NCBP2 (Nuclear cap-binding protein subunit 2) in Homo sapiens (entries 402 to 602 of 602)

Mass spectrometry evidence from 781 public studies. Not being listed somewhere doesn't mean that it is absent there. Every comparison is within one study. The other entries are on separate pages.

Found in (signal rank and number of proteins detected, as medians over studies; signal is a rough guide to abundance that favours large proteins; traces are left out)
* ERα-CALUX cells; no. 3000 of 4700 (1 study)
* HFFF-TERT fibroblasts; no. 3600 of 6900 (2 studies, 3600 to 3700)
* SNU-C5 cells (Homo sapiens with Escherichia coli); no. 4200 of 9100 (1 study)
* Huh7 cells (Homo sapiens with MERS coronavirus); no. 3600 of 6900 (1 study)
* SD-1 cells; no. 3300 of 5700 (1 study)
* peripheral blood leukemia cells; no. 3300 of 5600 (3 studies, 3300 to 4000)
* RPE-1 cells; no. 3000 of 4600 (1 study)
* RS4;11 cells; no. 3300 of 5800 (1 study)
* SNU-C5 cells; no. 3900 of 8000 (1 study)
* kidney tubules; no. 3100 of 5000 (1 study)
* AMO-1 cells; no. 3200 of 5300 (1 study)
* Huh7 cells (Homo sapiens with SARS coronavirus); no. 3600 of 6500 (1 study)
* A549 cells (Homo sapiens with Influenza B virus); no. 3200 of 5300 (1 study)
* stem cell-derived islets; no. 3100 of 4700 (1 study)
* low-grade serous ovarian carcinoma cell lines; no. 3300 of 5500 (1 study)
* TIG-3 cells; no. 3700 of 6700 (1 study)
* cortical organoids; no. 3100 of 4900 (3 studies, 3100 to 3900)
* enteroids; no. 3600 of 6300 (1 study)
* iPSC-derived retinal pigment epithelium; no. 3900 of 7600 (1 study)
* pancreatic stellate cells; no. 2900 of 4200 (1 study)
* OV231 cells; no. 3800 of 7200 (1 study)
* AC16 cells (Homo sapiens with Severe acute respiratory syndrome coronavirus 2); no. 3000 of 4400 (1 study)
* jejunal mucosa; no. 3600 of 6400 (1 study)
* kidney cortex; no. 3600 of 6200 (1 study)
* SNU-423 cells; no. 3700 of 6600 (1 study)
* skin organoid epidermis; no. 3800 of 7100 (1 study)
* RCC4 cells; no. 3600 of 6300 (1 study)
* tumor pericytes; no. 3400 of 5600 (1 study)
* colon; no. 3500 of 5800 (2 studies, 3200 to 3800)
* KG-1a cells; no. 3600 of 6000 (1 study)
* NALM-6 cells; no. 4200 of 8100 (1 study)
* SU.86.86 cells; no. 4200 of 7900 (1 study)
* A549-ACE2 cells (Homo sapiens with Severe acute respiratory syndrome coronavirus 2); no. 3500 of 5500 (2 studies, 3300 to 3800)
* liver spheroids; no. 3600 of 5900 (1 study)
* AsPC-1 cells; no. 3900 of 6700 (1 study)
* LNCaP AI cells; no. 3900 of 6700 (1 study)
* Hep3B2.1-7 cells; no. 3900 of 6600 (1 study)
* IMR-90 cells; no. 4100 of 7500 (1 study)
* HFFF2 cells; no. 3900 of 6700 (1 study)
* giant cell tumor of bone cells; no. 4000 of 7000 (1 study)
* OCI-AML5 cells; no. 3700 of 5900 (1 study)
* A549-ACE2 cells (Homo sapiens with Severe acute respiratory syndrome-related coronavirus); no. 3400 of 4800 (1 study)
* PNT1A cells; no. 3500 of 5300 (1 study)
* H4 cells; no. 3500 of 5100 (1 study)
* retinal pigment epithelium; no. 4100 of 7100 (1 study)
* osteosarcoma cells; no. 4100 of 7100 (1 study)
* A549-ACE2 cells; no. 3700 of 5700 (2 studies, 3600 to 3900)
* NCI-H1568 cells; no. 4200 of 7200 (1 study)
* THP-1 macrophages (Homo sapiens with Vaccinia virus); no. 4200 of 7200 (1 study)
* liver sinusoidal endothelial cells; no. 4100 of 6800 (1 study)
* SET-2 cells; no. 3900 of 5900 (1 study)
* vertebra; no. 3800 of 5700 (1 study)
* placenta barrier model; no. 4300 of 7000 (1 study)
* ME-1 cells; no. 3900 of 5800 (1 study)
* exocrine pancreas parenchyma; no. 4000 of 5900 (1 study)
* GP2d cells; no. 4100 of 6200 (1 study)
* HaCaT cells (Homo sapiens with Human alphaherpesvirus 1); no. 4000 of 5800 (1 study)
* TT cells; no. 4700 of 8100 (1 study)
* SW1990 cells; no. 4400 of 7000 (1 study)
* ML-2 cells; no. 4000 of 5800 (1 study)
* WM239A cells; no. 4500 of 7200 (1 study)
* A549-hACE2 cells (Homo sapiens with Severe acute respiratory syndrome coronavirus 2); no. 4400 of 6700 (1 study)
* COR-L24 cells; no. 5000 of 8500 (1 study)
* OV81.2 cells; no. 4600 of 7200 (1 study)
* RC-K8 cells; no. 4800 of 7800 (1 study)
* prefrontal cortex; no. 5100 of 8500 (1 study)
* head and neck squamous cell carcinoma tumor; no. 5300 of 9200 (1 study)
* A549-hACE2 cells; no. 4500 of 6700 (1 study)
* bone marrow mesenchymal stem cells; no. 4600 of 7100 (1 study)
* NCI-H929 cells; no. 5100 of 8500 (1 study)
* SK-MEL-147 cells; no. 5000 of 8000 (1 study)
* thoracic aorta; no. 4800 of 6800 (1 study)
* white matter; no. 4800 of 6900 (1 study)
* synovial membrane; no. 4800 of 7000 (1 study)
* lentoid bodies; no. 5700 of 8700 (1 study)
* JJN-3 cells; no. 5600 of 8400 (1 study)
* mammary xenograft tumor (Homo sapiens with Mus musculus); no. 5600 of 8100 (1 study)

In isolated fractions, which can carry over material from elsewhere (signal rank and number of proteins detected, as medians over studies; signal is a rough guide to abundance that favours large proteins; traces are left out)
* HEK293F cells, nucleus; no. 550 of 5100 (1 study)
* Huh7 cells, polysomes; no. 310 of 1100 (1 study)
* SU-DHL-5 cells, chromatin; no. 740 of 3400 (1 study)
* HEK293 cells, nucleoplasm; no. 820 of 4000 (1 study)
* foreskin fibroblasts, nucleus; no. 880 of 4500 (1 study)
* MDA-MB-231 cells, nucleus; no. 1100 of 4600 (1 study)
* naive pluripotent stem cells, chromatin; no. 1400 of 5600 (1 study)
* IMR-90 cells, insoluble fraction; no. 2200 of 7300 (1 study)

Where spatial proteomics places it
* nucleus; NCI-H1975 cells, NCI-H2009 cells, NCI-H727 cells, Flp-In 293 cells, U2OS cells, HEK293 cells, CFBE41o- cells
* high-density nucleosol, including ribosome; HCC827 cells, MCF7 cells, NCI-H322 cells, U251 cells

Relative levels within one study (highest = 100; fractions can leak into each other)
* bone cancer cell lines 100, endometrium cancer cell lines 85, esophagus cancer cell lines 79, autonomic ganglia cancer cell lines 73, down to kidney cancer cell lines 52
* MV4-11 cells 100, Mono-Mac-6 cells 100, MM6 cells 98, HEL92.1.7 cells 97, down to EOL-1 cells 45
* induced pluripotent stem cells 100, HUVEC 41, iPSC-derived endothelial cells 38
* SNU-387 cells 100, HuH-1 cells 87, HuH-6 cells 78, SNU-182 cells 73, down to HLF cells 41
* MIA PaCa-2 cells 100, HPAC cells 51, PANC-1 cells 41, AsPC-1 cells 40, down to Panc 10.05 cells 8
* SNU-387 cells 100, HuH-1 cells 88, PH5CM-LTb1 cells 87, PH5CH-LTm cells 87, down to HLF cells 41
* fractions of HEK293T cells: microsomes 100, whole 49, REEP5-positive ER membrane vesicles 26

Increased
* DZNep vs vehicle, mock-infected, in human A549-ACE2 cells: quantified only in mock DZNep (n=4)
* HIV-1 and SARS-CoV-2 co-infection vs mock, in primary human brain astrocytes cultured from healthy cortical tissue: 1.4-fold (n=3)
* triple-negative breast tumor vs matched adjacent non-tumor tissue, in surgically resected breast tissue from patients with triple-negative breast cancer: 1.5-fold (n=9)
* BT-549 triple-negative breast cancer cells vs non-tumorigenic MCF-10A cells, in human BT-549 breast cancer cells vs human MCF-10A breast epithelial cells: 1.9-fold (n=9)
* 5 µM FRB44 vs untreated, in patient-derived GNS166 glioma stem cells cultured as adherent neural stem cell cultures: 1.9-fold (n=4)
* 5 µM FRB56 vs untreated, in patient-derived GNS166 glioma stem cells cultured as adherent neural stem cell cultures: 1.9-fold (n=4)
* ILE-Deg-tFT expression vs no fusion protein, in human HEK293 Flp-In T-REx cells: quantified only in ILE-Deg-tFT (n=4)
* MG132 vs DMSO in cysteine-free medium, in human HEK293T cells: 1.9-fold (n=4)
* iPSC 201B7 vs parental dermal fibroblasts, in human induced pluripotent stem cells 201B7 vs human dermal fibroblasts HDF1388 in culture: 2.2-fold (n=3)
* day 3 vs day 0 of doxycycline-induced NGN3 differentiation, in human NGN3-inducible iPSC-derived neurons (NGN3m line) differentiated in culture: 1.7-fold (n=3)
* day 5 vs day 0 of doxycycline-induced NGN3 differentiation, in human NGN3-inducible iPSC-derived neurons (NGN3m line) differentiated in culture: 1.9-fold (n=3)
* lymphocyte-rich hepatocellular carcinoma vs adjacent normal tissue, in formalin-fixed paraffin-embedded liver tissue from patients with hepatocellular carcinoma: 1.5-fold (n=13)
* MALAT1 knockdown vs negative control, in human LM3 hepatocellular carcinoma cells: 1.6-fold (n=3)
* lung tumor vs normal tumor-adjacent tissue, in lung tissue of non-small cell lung cancer patients: 1.6-fold (n=25)
* large cell neuroendocrine carcinoma vs adenocarcinoma, in early-stage non-small cell lung cancer tumours: 1.5-fold (n=10)
* Melbourne Medium vs conventional DMEM, both in 2D culture, in human MDA-MB-231 breast cancer cells: 1.6-fold (n=4)
* MDA-MB-231 triple-negative breast cancer cells vs non-tumorigenic MCF-10A cells, in human MDA-MB-231 breast cancer cells vs human MCF-10A breast epithelial cells: 1.6-fold (n=9)
* formalin-fixed paraffin-embedded vs fresh frozen preservation, in WHO grade I meningioma tumour tissue from patients: 1.5-fold (n=8)
* 100 nM crenolanib vs DMSO control, in extracellular vesicles secreted by human MOLM-14 acute myeloid leukemia cells: 1.8-fold (n=3)
* 10 nM crenolanib plus 50 nM HPI-1 vs DMSO control, in extracellular vesicles secreted by human MOLM-14 acute myeloid leukemia cells: 1.7-fold (n=3)
* 5 uM brequinar (7 days) vs DMSO, in human PaTu-8902 pancreatic cancer cells: 1.4-fold (n=3)
* signet ring carcinoma cells vs non-cancerous epithelial cells, in laser-microdissected cells from formalin-fixed prostate tissue of a patient with signet ring cell carcinoma: 1.7-fold (n=3)
* 12 h after enzymatic dissociation vs undissociated monolayer, in human induced pluripotent stem cell-derived retinal pigment epithelium monolayers: 1.4-fold (n=3)
* 48 h after enzymatic dissociation vs undissociated monolayer, in human induced pluripotent stem cell-derived retinal pigment epithelium monolayers: 1.5-fold (n=3)
* hypoxia vs normoxia, both at pH 7.4, in human SW1222 colorectal cancer cells: 1.6-fold (n=3)
* Semliki Forest virus infection vs mock, in human THP-1 cells: 1.7-fold (n=4)

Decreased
* 22Rv1 prostate cancer cells vs benign RWPE-1 cells, both in MEM, in human 22Rv1 prostate cancer cells vs human RWPE-1 benign prostate epithelial cells: 1.6-fold (n=3)
* day 120 vs day 0 of differentiation, in human cerebral organoids derived from stem cells: 1.4-fold (n=4)
* cortical organoids (IDMA medium) vs undifferentiated iPSCs, in 10-week cortical organoids differentiated from human induced pluripotent stem cells vs human induced pluripotent stem cells (UCLiOO017-A-1 line): 3-fold (n=3)
* cortical organoids (BrainPhys medium) vs undifferentiated iPSCs, in 10-week cortical organoids differentiated from human induced pluripotent stem cells vs human induced pluripotent stem cells (UCLiOO017-A-1 line): 3.4-fold (n=3)
* ATP5MG-tFT vs ILE-Deg-tFT expression, in human HEK293 Flp-In T-REx cells: quantified only in ILE-Deg-tFT (n=4)
* cPDS vs untreated, in human HEK293T cells: 1.8-fold (n=5)
* ionizing radiation-induced senescence vs proliferating cells, in human hTERT RPE-1 retinal pigment epithelial cells: 2.2-fold (n=4)
* day 15 vs day 9 of differentiation, in human iPSC-derived NGN2-induced glial-free excitatory neurons (igNeurons) differentiated from iPSCs: 1.8-fold (n=3)
* day 14 of neuronal induction vs undifferentiated iPSCs, in human iPSC-derived cells carrying doxycycline-inducible NGN2, cultured feeder-free: 1.5-fold (n=3)
* iPSC-derived endothelial cells (day 21) vs undifferentiated iPSCs, in human iPSC-derived endothelial cells vs human induced pluripotent stem cells: 2.5-fold (n=3)
* day 17 of differentiation vs day 0, in human induced pluripotent stem cells differentiated into keratinocytes in culture: 1.6-fold (n=5)
* day 21 of differentiation vs day 0 iPSCs, in human Ff-I01 iPSCs differentiated into hepatocyte-like cells in 2D culture: 2.2-fold (n=3)
* apical-out suspension culture vs Matrigel culture, both in differentiation medium for 6 days, in human jejunal enteroids derived from adult stem cells: 2.4-fold (n=4)
* differentiation day 3 (72 h) vs proliferating myoblasts (day -1), in immortalized human KM155C25 skeletal muscle satellite cells: 1.5-fold (n=3)
* differentiation day 4 (96 h) vs proliferating myoblasts (day -1), in immortalized human KM155C25 skeletal muscle satellite cells: 1.7-fold (n=3)
* palbociclib (7 days) vs DMSO, in serum-containing medium, in human MDA-MB-231 breast cancer cells: 1.7-fold (n=2)
* palbociclib (7 days) vs DMSO, serum-free medium for the last 24 h, in human MDA-MB-231 breast cancer cells: 1.6-fold (n=3)
* day 59 duct-like organoids vs day 13 pancreatic progenitors, in pancreatic cells differentiated in vitro from human embryonic stem cell line HUES8: 1.6-fold (n=3)
* PC3 prostate cancer cells vs benign RWPE-1 cells, both in MEM, in human PC3 prostate cancer cells vs human RWPE-1 benign prostate epithelial cells: 3-fold (n=3)
* day 18 vs day 0 of neuronal induction, 2D culture, in human ReNcell neural stem cells differentiated into neurons: 1.4-fold (n=2)
* day 18 vs day 0 of neuronal induction, 3D culture, in human ReNcell neural stem cells differentiated into neurons: 1.3-fold (n=2)
* palbociclib 6 days vs 2 days, in human RPE1 cells arrested in G1 with palbociclib: 1.4-fold (n=3)
* palbociclib alone (enlarged) vs palbociclib plus Torin1 for 6 days, in human RPE1 cells arrested in G1 with palbociclib: 1.3-fold (n=3)
* enlarged cells vs contact-inhibited cells, both in palbociclib for 6 days, in human RPE1 cells arrested in G1 with palbociclib: 1.4-fold (n=3)
* differentiation for 10 days vs undifferentiated, wild type, in human SH-SY5Y neuroblastoma cells: 1.5-fold (n=3)
* aging vs control, in human WI-38 fibroblast cells: 2.2-fold

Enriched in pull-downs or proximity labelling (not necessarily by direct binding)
* Sid bait pull-down vs resin without bait, untreated cells, in Sid-bait resin pull-downs from human cultured cells: quantified only in untreated, Sid (n=3)
* Sid bait pull-down vs resin without bait, monensin-treated cells, in Sid-bait resin pull-downs from human cultured cells: quantified only in monensin, Sid (n=3)
* GFP-TAF2-IDR pull-down vs control pull-down, in anti-GFP pull-downs from human cultured cells: 2.5-fold (n=4)
* BirA*-ARGLU1 pull-down vs BirA* alone, both vehicle-treated, in BioID streptavidin pull-downs of BirA*-ARGLU1 from human Flp-In T-REx 293 cells vs streptavidin pull-downs of BirA* control from human Flp-In T-REx 293 cells: quantified only in ARGLU1 vehicle (n=2)
* ADAR1 p110 wild-type bait vs GFP control bait, no interferon, in tagged-bait pull-downs from human Flp-In T-REx 293 cells: quantified only in p110 WT untreated (n=3)
* ADAR1 p110 wild-type bait vs GFP control bait, interferon treated, in tagged-bait pull-downs from human Flp-In T-REx 293 cells: quantified only in p110 WT IFN (n=3)
* ADAR1 p150 wild-type bait vs GFP control bait, interferon treated, in tagged-bait pull-downs from human Flp-In T-REx 293 cells: quantified only in p150 WT IFN (n=3)
* RBM42-APEX2 pull-down vs parental control without APEX2, untreated, in streptavidin pull-downs of biotinylated nuclear proteins from human HCT116 cells: quantified only in RBM42-APEX2 untreated (n=3)
* One-STrEP-LGP2 pull-down vs One-STrEP-Cherry pull-down, in Strep-tag pull-downs from human HEK293 cells: quantified only in LGP2 bait (n=3)
* H1.2 pull-down vs beads only, in Strep-tag pull-downs from human HEK293T cell lysate with recombinant H1.2 bait vs Strep-tag pull-downs from human HEK293T cell lysate with no bait protein: 6.8-fold (n=3)
* FLAG-Nup50 (aa 1-120) pull-down vs empty vector, in anti-FLAG pull-downs from human HEK293T cells: 1900-fold (n=3)
* CEP70 CC1-2 fragment pull-down vs RAF1 control pull-down, in anti-FLAG pull-downs from human HEK293T cells transfected with N-terminal Strep-Flag-tagged constructs: quantified only in CEP70 CC1-2 (n=6)
* HA-tagged IGF2BP2 pull-down vs empty-vector control pull-down, Zika virus-infected, in anti-HA pull-downs from human Huh7.5 hepatoma cells: quantified only in IGF2BP2 ZIKV (n=5)
* probe BG135 pull-down vs control beads, in streptavidin bead pull-downs from lysate of human INA-6 myeloma cells: 2-fold (n=3)
* PRPF6 pull-down vs no-antibody control, in immunoprecipitates from iPSC-derived human neural stem cells (day 15): quantified only in PRPF6 IP (n=4)
* anti-BOLL pull-down vs IgG control pull-down, in immunoprecipitates from oocyte-like cells differentiated from human H9 embryonic stem cells with BMP4 and BOLL overexpression: 4-fold (n=2)
* 5' triphosphate ssRNA vs 5' hydroxyl ssRNA, in nucleic acid affinity pull-downs from lysates of human THP-1 cells: 48-fold (n=3)
* 5' cap ssRNA vs 5' hydroxyl ssRNA, in nucleic acid affinity pull-downs from lysates of human THP-1 cells: 2000-fold (n=3)
* 5' cap0 ssRNA vs 5' hydroxyl ssRNA, in nucleic acid affinity pull-downs from lysates of human THP-1 cells: 2300-fold (n=3)
* 5' cap1 ssRNA vs 5' hydroxyl ssRNA, in nucleic acid affinity pull-downs from lysates of human THP-1 cells: 2500-fold (n=3)
* 5' cap0 dsRNA vs 5' hydroxyl dsRNA, in nucleic acid affinity pull-downs from lysates of human THP-1 cells: quantified only in dsRNA-CAP0 (n=4)
* anti-SFPQ pull-down vs IgG pull-down, latent cells, in pull-downs from human TREx-BCBL1-RTA B cell lymphoma cells latently infected with KSHV: 10-fold (n=2)
* NS5 BioID vs negative control, in BioID proximity-labelled proteins from human T-REx HEK293 cells: 4-fold (n=4)
* HA-RPB3 pull-down vs untagged control pull-down, in anti-HA pull-downs of the chromatin fraction from human U2OS SPT6-AID cells: quantified only in HA-RPB3 control (n=3)
* TurboID-TAp53β pull-down vs TurboID alone, in streptavidin pull-downs from human U2OS Flp-In T-REx cells expressing TurboID fusions, induced with tetracycline for 24 h: quantified only in TAp53β (n=3)
* TurboID-Δ40p53α pull-down vs TurboID alone, in streptavidin pull-downs from human U2OS Flp-In T-REx cells expressing TurboID fusions, induced with tetracycline for 24 h: quantified only in Δ40p53α (n=3)
* MCL1 pull-down vs control IgG, in control siRNA cells, in immunoprecipitates from human U2OS cells: 2.7-fold (n=3)
* MCL1 pull-down vs control IgG, in HUWE1 siRNA cells, in immunoprecipitates from human U2OS cells: 4-fold (n=3)
* ZNF436-TurboID pull-down vs GFP control pull-down, both with biotin, in streptavidin pull-downs from human embryonic stem cell-derived ventricular cardiomyocytes: quantified only in ZNF436 bait (n=2)

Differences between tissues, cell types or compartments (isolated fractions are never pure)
* blood outgrowth endothelial cells vs umbilical vein endothelial cells, both untreated, in Homo sapiens: 1.6-fold lower (n=3)
* immune-enriched vs tumor-enriched cellular neighborhood, in archival FFPE triple-negative breast cancer tissue, laser-microdissected cellular neighborhoods: 1.6-fold lower (n=4)
* nucleus vs cytosol, resting cells, in Homo sapiens CD4+ T cells: 3.2-fold higher (n=3)
* fibroblasts vs iPSCs, in Homo sapiens: 1.5-fold lower (n=3)
* foreskin fibroblasts vs H9 embryonic stem cells, in Homo sapiens: 1.5-fold lower (n=3)
* foreskin fibroblasts vs HS980 embryonic stem cells, in Homo sapiens: 1.5-fold lower (n=3)
* nuclear vs cytoplasmic fraction, mock-infected, in Homo sapiens foreskin fibroblasts: 8.2-fold higher (n=3)
* nuclear fraction vs cytoplasmic fraction, in Homo sapiens HEK293F cells: 5.7-fold higher (n=4)
* microsomes vs cell lysate, in human HEK293T cells expressing cleavable epitope-tagged REEP5: 2-fold higher (n=3)
* microsomes vs cell lysate, in human HEK293T cells expressing cleavable epitope-tagged SEC61b: 1.7-fold higher (n=3)
* HUVECs vs iPSCs, in Homo sapiens: 2.3-fold lower (n=3)
* neurites vs somata, wild-type ZNF804A, in Homo sapiens iPSC-derived cortical neurons: 3.1-fold lower (n=5)
* KURAMOCHI vs NIHOVCAR3 cells, in Homo sapiens: 1.6-fold lower (n=6)
* CD44-negative GLAST-negative oligodendrocyte-like cells vs CD44-positive GLAST-positive astrocyte-like cells, in sorted cells of the IDH1-mutant astrocytoma-derived line LGG275 after growth factor withdrawal: 1.9-fold higher (n=3)

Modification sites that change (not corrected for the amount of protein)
* S11 phosphorylation (P52298): 30 min anti-IgM stimulation vs unstimulated, both with DMSO solvent, in human BL-2 Burkitt lymphoma cells: 1.4-fold higher (n=2)
* S13 phosphorylation (P52298): 10% serum (10 min) vs untreated, in human HaCaT cells: 1.8-fold higher (n=4)
* S13 phosphorylation (P52298): cisplatin for 24 h vs untreated, V5 control cells, in human OVCAR5 ovarian cancer cells: 2.1-fold lower (n=4)
* S13 phosphorylation (P52298): USP7 inhibitor (2 h) vs untreated, in human retinal pigment epithelial cells: 2-fold higher (n=3)
* S13 phosphorylation (P52298): USP7 inhibitor (4 h) vs untreated, in human retinal pigment epithelial cells: 2.7-fold higher (n=2)
* S13 phosphorylation (P52298): okadaic acid vs untreated, in human retinal pigment epithelial cells: 2.3-fold higher (n=3)
* S13 phosphorylation (P52298): LB-100 (4 µM, 12 h) vs untreated, in human SW-480 colorectal adenocarcinoma cells: 3-fold higher (n=4)
* S13 phosphorylation (P52298): hypertonic shock for 5 min vs untreated control, in human WTC11 induced pluripotent stem cells in pluripotency medium: 4.1-fold higher (n=4)
* S130 phosphorylation (P52298): 30 min anti-IgM stimulation vs unstimulated, both with DMSO solvent, in human BL-2 Burkitt lymphoma cells: 1.8-fold lower (n=2)
* S130 phosphorylation (P52298): 10% serum (10 min) vs untreated, in human HaCaT cells: 2.6-fold lower (n=4)
* S130 phosphorylation (P52298): vvDD-IL2 vaccinia virus infection vs mock, in human PANC-1 pancreatic carcinoma cells: 1.6-fold lower (n=4)
* S130 phosphorylation (P52298): 8 days vs 0 min of differentiation, in human pluripotent stem cells differentiating into cerebral organoids: 1.6-fold lower (n=4)